Title: ALT1 (Glutamate pyruvate transaminase) in Candida albicans

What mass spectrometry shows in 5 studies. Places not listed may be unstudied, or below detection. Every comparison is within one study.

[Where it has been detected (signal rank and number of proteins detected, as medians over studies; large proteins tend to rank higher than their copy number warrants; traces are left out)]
- cultured cells — rank 1100 of 3600 (3 studies, 1100 to 1800)
- bone marrow-derived macrophages (Mus musculus with Candida albicans) — rank 3300 of 9300 (1 study)

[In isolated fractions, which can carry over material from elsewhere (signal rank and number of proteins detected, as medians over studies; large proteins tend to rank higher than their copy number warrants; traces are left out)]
- cultured cells, mitochondria — rank 440 of 2000 (1 study)

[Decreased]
- Spider medium vs YNB minimal medium — Candida albicans SC5314 cells — 1.9x (n=4)